Protein composition of purified Escherichia coli ribosome–nascent chain complexes carrying firefly luciferase

Escherichia coli 70S ribosomes were stalled while translating firefly luciferase, a model multidomain protein that folds poorly on its own, using a SecM-derived arrest sequence. The ribosome–nascent chain complexes, along with empty 70S ribosomes, were purified in high-salt buffer and separated on gels before digestion and mass spectrometry. Values are each protein's share of the total measured protein amount, so they show how co-purifying factors compare with the ribosomal proteins.

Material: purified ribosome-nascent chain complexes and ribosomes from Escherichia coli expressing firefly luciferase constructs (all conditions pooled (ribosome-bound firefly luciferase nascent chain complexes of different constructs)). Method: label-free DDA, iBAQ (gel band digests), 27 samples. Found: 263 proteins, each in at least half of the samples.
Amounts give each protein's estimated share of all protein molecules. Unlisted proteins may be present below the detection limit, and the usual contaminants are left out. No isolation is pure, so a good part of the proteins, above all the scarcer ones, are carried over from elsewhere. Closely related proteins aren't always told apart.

rplQ [P0AG44]  52000 ppm
rplJ [P0A7J3]  48000 ppm
rplL [P0A7K2]  41000 ppm
rplF [P0AG55]  39000 ppm
rplP [P0ADY7]  35000 ppm
rplD [P60723]  33000 ppm
rplI [P0A7R1]  33000 ppm
rplA [P0A7L0]  33000 ppm
rpsR [P0A7T7]  29000 ppm
rplR [P0C018]  29000 ppm
rpsI [P0A7X3]  27000 ppm
rpsG [P02359]  25000 ppm
rpsT [P0A7U7]  24000 ppm
rpsD [P0A7V8]  23000 ppm
rpsL [P0A7S3]  22000 ppm
rpsO [P0ADZ4]  22000 ppm
rplO [P02413]  21000 ppm
rplK [P0A7J7]  20000 ppm
rpsJ [P0A7R5]  20000 ppm
rpsK [P0A7R9]  20000 ppm
rplM [P0AA10]  19000 ppm
rpsQ [P0AG63]  19000 ppm
rpsF [P02358]  18000 ppm
rplN [P0ADY3]  18000 ppm
rpsM [P0A7S9]  18000 ppm
rplU [P0AG48]  17000 ppm
rplV [P61175]  17000 ppm
rpsE [P0A7W1]  16000 ppm
rplC [P60438]  16000 ppm
rplT [P0A7L3]  16000 ppm
rpmB [P0A7M2]  15000 ppm
rpsU [P68679]  15000 ppm
rplW [P0ADZ0]  15000 ppm
rpmG [P0A7N9]  14000 ppm
rplX [P60624]  13000 ppm
rpsC [P0A7V3]  13000 ppm
rplB [P60422]  13000 ppm
rplE [P62399]  13000 ppm
rpsB [P0A7V0]  12000 ppm
rpsH [P0A7W7]  11000 ppm
rpmH [P0A7P5]  11000 ppm
rpmA [P0A7L8]  10000 ppm
rplS [P0A7K6]  9600 ppm
rpsN [P0AG59]  8700 ppm
rpsS [P0A7U3]  8400 ppm
rpmD [P0AG51]  6800 ppm
rpsA [P0AG67]  6200 ppm
rplY [P68919]  5400 ppm
rpsP [P0A7T3]  5000 ppm
rpmE [P0A7M9]  4900 ppm
groEL [P0A6F5]  3900 ppm
rpmC [P0A7M6]  3900 ppm
rpmF [P0A7N4]  3100 ppm
FLAGFLuc50AASecM  2500 ppm
lpp [P69776]  1500 ppm
rpmI [P0A7Q1]  770 ppm, seen in 26 of 27
ompF [P02931]  230 ppm
dnaJ [P08622]  220 ppm, seen in 24 of 27
tufB/tufA [P0CE48]  210 ppm
dnaK [P0A6Y8]  200 ppm
hfq [P0A6X3]  160 ppm
rna [P21338]  140 ppm, seen in 24 of 27
smpB [P0A832]  110 ppm
ompA [P0A910]  110 ppm, seen in 23 of 27
secB [P0AG86]  110 ppm
cnoX [P77395]  100 ppm
eno [P0A6P9]  71 ppm, seen in 21 of 27
acpP [P0A6A8]  64 ppm, seen in 24 of 27
trxB [P0A9P4]  62 ppm, seen in 24 of 27
ompX [P0A917]  61 ppm, seen in 19 of 27
skp [P0AEU7]  60 ppm
atpD [P0ABB4]  59 ppm, seen in 25 of 27
yggL [P38521]  56 ppm
yphG [P76585]  53 ppm, seen in 14 of 27
ftnA [P0A998]  50 ppm, seen in 20 of 27
thrA [P00561]  45 ppm, seen in 25 of 27
hns [P0ACF8]  44 ppm, seen in 23 of 27
slyD [P0A9K9]  44 ppm, seen in 26 of 27
tig [P0A850]  43 ppm, seen in 20 of 27
recA [P0A7G6]  41 ppm, seen in 22 of 27
rho [P0AG30]  40 ppm, seen in 25 of 27
nusG [P0AFG0]  39 ppm, seen in 25 of 27
yhbY [P0AGK4]  37 ppm, seen in 24 of 27
aceF [P06959]  29 ppm, seen in 26 of 27
rpoA [P0A7Z4]  26 ppm
gapA [P0A9B2]  24 ppm, seen in 24 of 27
pal [P0A912]  23 ppm, seen in 23 of 27
mreB [P0A9X4]  21 ppm, seen in 22 of 27
sodB [P0AGD3]  21 ppm, seen in 20 of 27
minD [P0AEZ3]  20 ppm, seen in 24 of 27
hslU [P0A6H5]  19 ppm
rbfA [P0A7G2]  19 ppm
arcA [P0A9Q1]  18 ppm, seen in 26 of 27
fusA [P0A6M8]  18 ppm
pssA [P23830]  18 ppm, seen in 22 of 27
ahpC [P0AE08]  18 ppm, seen in 20 of 27
atpF [P0ABA0]  18 ppm, seen in 19 of 27
talB [P0A870]  17 ppm, seen in 22 of 27
ftsZ [P0A9A6]  17 ppm, seen in 24 of 27
groES [P0A6F9]  16 ppm, seen in 19 of 27
pgk [P0A799]  16 ppm, seen in 21 of 27
glyA [P0A825]  16 ppm, seen in 25 of 27
lptB [P0A9V1]  16 ppm, seen in 24 of 27
tsf [P0A6P1]  15 ppm, seen in 21 of 27
infC [P0A707]  15 ppm, seen in 26 of 27
aceE [P0AFG8]  15 ppm, seen in 23 of 27
grxD [P0AC69]  15 ppm, seen in 22 of 27
hslO [P0A6Y5]  14 ppm, seen in 24 of 27
gyrB [P0AES6]  14 ppm, seen in 24 of 27
cysK [P0ABK5]  13 ppm, seen in 21 of 27
accA [P0ABD5]  13 ppm, seen in 24 of 27
asnB [P22106]  12 ppm, seen in 16 of 27
melA [P06720]  12 ppm, seen in 26 of 27
gatA [P69828]  12 ppm, seen in 26 of 27
yiaG [P0A9V5]  12 ppm, seen in 17 of 27
mdh [P61889]  11 ppm, seen in 26 of 27
crl [P24251]  11 ppm, seen in 19 of 27
trxA [P0AA25]  11 ppm, seen in 22 of 27
uspG [P39177]  11 ppm, seen in 19 of 27
rsfS [P0AAT6]  11 ppm, seen in 24 of 27
ridA [P0AF93]  11 ppm, seen in 18 of 27
bamC [P0A903]  11 ppm, seen in 19 of 27
rpoC [P0A8T7]  11 ppm
frr [P0A805]  10 ppm, seen in 18 of 27
ykgM [P0A7N1]  10 ppm, seen in 23 of 27
tpx [P0A862]  9.8 ppm, seen in 24 of 27
add [P22333]  9.5 ppm, seen in 23 of 27
fklB [P0A9L3]  9.3 ppm, seen in 23 of 27
malK [P68187]  9.2 ppm, seen in 16 of 27
slyB [P0A905]  8.9 ppm, seen in 17 of 27
atpH [P0ABA4]  8 ppm, seen in 19 of 27
ppa [P0A7A9]  7.9 ppm, seen in 19 of 27
radA [P24554]  7.7 ppm, seen in 18 of 27
uspA [P0AED0]  7.4 ppm, seen in 18 of 27
yacH [P36682]  7.3 ppm, seen in 21 of 27
ybeZ [P0A9K3]  7.2 ppm, seen in 25 of 27
ompR [P0AA16]  7.1 ppm, seen in 24 of 27
phnN [P16690]  7 ppm, seen in 19 of 27
crp [P0ACJ8]  7 ppm, seen in 23 of 27
gpmA [P62707]  6.7 ppm, seen in 21 of 27
rpoB [P0A8V2]  6.5 ppm, seen in 26 of 27
lon [P0A9M0]  6 ppm, seen in 24 of 27
sthA [P27306]  5.9 ppm, seen in 24 of 27
nuoC [P33599]  5.8 ppm, seen in 26 of 27
fbaA [P0AB71]  5.7 ppm, seen in 21 of 27
pspA [P0AFM6]  5.7 ppm, seen in 20 of 27
crr [P69783]  5.7 ppm, seen in 21 of 27
yajC [P0ADZ7]  5.6 ppm, seen in 17 of 27
alaA [P0A959]  5.5 ppm, seen in 24 of 27
metQ [P28635]  5.3 ppm, seen in 21 of 27
clpB [P63284]  5.1 ppm, seen in 23 of 27
atpG [P0ABA6]  5 ppm, seen in 18 of 27
borD [P77330]  5 ppm, seen in 17 of 27
rpoZ [P0A800]  4.9 ppm, seen in 16 of 27
lipA [P60716]  4.9 ppm, seen in 25 of 27
atpA [P0ABB0]  4.7 ppm, seen in 21 of 27
ftsE [P0A9R7]  4.4 ppm, seen in 24 of 27
hemL [P23893]  4.4 ppm, seen in 20 of 27
bluF [P75990]  4.4 ppm, seen in 23 of 27
dnaB [P0ACB0]  4.4 ppm, seen in 25 of 27
darP [P0A8X0]  4.3 ppm, seen in 20 of 27
pnp [P05055]  4.2 ppm
htpG [P0A6Z3]  4.2 ppm, seen in 20 of 27
infB [P0A705]  4.2 ppm, seen in 20 of 27
zapG [P0ADW3]  4.1 ppm, seen in 15 of 27
lpdA [P0A9P0]  4.1 ppm, seen in 18 of 27
ribE [P61714]  4.1 ppm, seen in 19 of 27
tatA [P69428]  4 ppm, seen in 16 of 27
ffh [P0AGD7]  4 ppm, seen in 25 of 27
lldD [P33232]  3.9 ppm, seen in 21 of 27
dcrB [P0AEE1]  3.9 ppm, seen in 14 of 27
glpK [P0A6F3]  3.8 ppm, seen in 14 of 27
rnb [P30850]  3.8 ppm, seen in 18 of 27
hflD [P25746]  3.7 ppm, seen in 17 of 27
gatB [P37188]  3.6 ppm, seen in 18 of 27
yqaB [P77475]  3.4 ppm, seen in 22 of 27
yibN [P0AG27]  3.4 ppm, seen in 15 of 27
icd [P08200]  3.4 ppm, seen in 24 of 27
ruvB [P0A812]  3.4 ppm, seen in 21 of 27
efp [P0A6N4]  3.3 ppm, seen in 16 of 27
obgE [P42641]  3.2 ppm, seen in 25 of 27
tpiA [P0A858]  3.1 ppm, seen in 19 of 27
sucB [P0AFG6]  3.1 ppm, seen in 26 of 27
clpX [P0A6H1]  3.1 ppm, seen in 24 of 27
dnaA [P03004]  3 ppm, seen in 22 of 27
fabG [P0AEK2]  3 ppm, seen in 20 of 27
ispG [P62620]  2.9 ppm, seen in 24 of 27
bipA [P0DTT0]  2.8 ppm, seen in 17 of 27
cra [P0ACP1]  2.7 ppm, seen in 21 of 27
yajQ [P0A8E7]  2.7 ppm, seen in 19 of 27
galS [P25748]  2.6 ppm, seen in 16 of 27
rapZ [P0A894]  2.3 ppm, seen in 14 of 27
sucC [P0A836]  2.3 ppm, seen in 22 of 27
nuoB [P0AFC7]  2.2 ppm, seen in 17 of 27
bcp [P0AE52]  2.2 ppm, seen in 21 of 27
cpxR [P0AE88]  2.2 ppm, seen in 17 of 27
sdhB [P07014]  2.1 ppm, seen in 16 of 27
cydA [P0ABJ9]  2.1 ppm, seen in 15 of 27
ettA [P0A9W3]  2.1 ppm, seen in 25 of 27
hybC [P0ACE0]  2.1 ppm, seen in 18 of 27
sspA [P0ACA3]  2 ppm, seen in 15 of 27
metH [P13009]  1.9 ppm, seen in 14 of 27
fabF [P0AAI5]  1.9 ppm, seen in 19 of 27
aroK [P0A6D7]  1.9 ppm, seen in 19 of 27
purC [P0A7D7]  1.8 ppm, seen in 16 of 27
acs [P27550]  1.8 ppm, seen in 21 of 27
carB [P00968]  1.8 ppm, seen in 19 of 27
ykgE [P77252]  1.8 ppm, seen in 19 of 27
ycdY [P75915]  1.7 ppm, seen in 18 of 27
gltA [P0ABH7]  1.7 ppm, seen in 19 of 27
upp [P0A8F0]  1.7 ppm, seen in 18 of 27
gatZ [P0C8J8]  1.7 ppm, seen in 18 of 27
yiaD [P37665]  1.7 ppm, seen in 15 of 27
thiD [P76422]  1.6 ppm, seen in 14 of 27
der [P0A6P5]  1.6 ppm, seen in 17 of 27
fabI [P0AEK4]  1.6 ppm, seen in 21 of 27
bfr [P0ABD3]  1.5 ppm, seen in 15 of 27
pstB [P0AAH0]  1.5 ppm, seen in 20 of 27
nuoF [P31979]  1.4 ppm, seen in 21 of 27
dps [P0ABT2]  1.4 ppm, seen in 15 of 27
nusA [P0AFF6]  1.4 ppm, seen in 17 of 27
lacI [P03023]  1.3 ppm, seen in 15 of 27
ygiQ [Q46861]  1.3 ppm, seen in 15 of 27
rimO [P0AEI4]  1.3 ppm, seen in 18 of 27
prfB [P07012]  1.2 ppm, seen in 17 of 27
acnA [P25516]  1.2 ppm, seen in 21 of 27
adhE [P0A9Q7]  1.2 ppm, seen in 15 of 27
pta [P0A9M8]  1.2 ppm, seen in 20 of 27
accD [P0A9Q5]  1.2 ppm, seen in 16 of 27
glpA [P0A9C0]  1.1 ppm, seen in 18 of 27
acrA [P0AE06]  1.1 ppm, seen in 17 of 27
ptsI [P08839]  1.1 ppm, seen in 21 of 27
gmhA [P63224]  1 ppm, seen in 18 of 27
rnc [P0A7Y0]  1 ppm, seen in 16 of 27
hflK [P0ABC7]  0.97 ppm, seen in 15 of 27
ppiD [P0ADY1]  0.95 ppm, seen in 16 of 27
deaD [P0A9P6]  0.92 ppm, seen in 15 of 27
grpE [P09372]  0.85 ppm, seen in 15 of 27
argS [P11875]  0.84 ppm, seen in 20 of 27
yhgF [P46837]  0.84 ppm, seen in 19 of 27
degP [P0C0V0]  0.82 ppm, seen in 22 of 27
purA [P0A7D4]  0.78 ppm, seen in 16 of 27
hldD [P67910]  0.77 ppm, seen in 17 of 27
acnB [P36683]  0.74 ppm, seen in 24 of 27
eda [P0A955]  0.73 ppm, seen in 15 of 27
birA [P06709]  0.7 ppm, seen in 15 of 27
dapD [P0A9D8]  0.65 ppm, seen in 14 of 27
rnr [P21499]  0.65 ppm, seen in 16 of 27
rne [P21513]  0.63 ppm, seen in 20 of 27
metK [P0A817]  0.63 ppm, seen in 18 of 27
gnd [P00350]  0.59 ppm, seen in 16 of 27
clpA [P0ABH9]  0.57 ppm, seen in 14 of 27
ppsA [P23538]  0.5 ppm, seen in 14 of 27
manX [P69797]  0.49 ppm, seen in 15 of 27
pdeR [P77334]  0.46 ppm, seen in 16 of 27
rsmI [P67087]  0.45 ppm, seen in 21 of 27
ychF [P0ABU2]  0.41 ppm, seen in 17 of 27
katG [P13029]  0.38 ppm, seen in 15 of 27
ileS [P00956]  0.3 ppm, seen in 14 of 27
ftsY [P10121]  0.27 ppm, seen in 16 of 27
nuoG [P33602]  0.26 ppm, seen in 15 of 27
pepP [P15034]  0.18 ppm, seen in 15 of 27
ydiJ [P77748]  0.14 ppm, seen in 14 of 27

Nearly every protein at the top is a core protein of the small or large ribosomal subunit, which confirms that the preparations are highly pure ribosomes. The chaperonin GroEL is the most prominent non-ribosomal protein, well above the other cytosolic proteins. bS1, which is known to be only loosely bound to the 30S subunit, sits lower than most other ribosomal proteins, as expected after high-salt purification. The values are shares of the total measured protein, not copies per ribosome.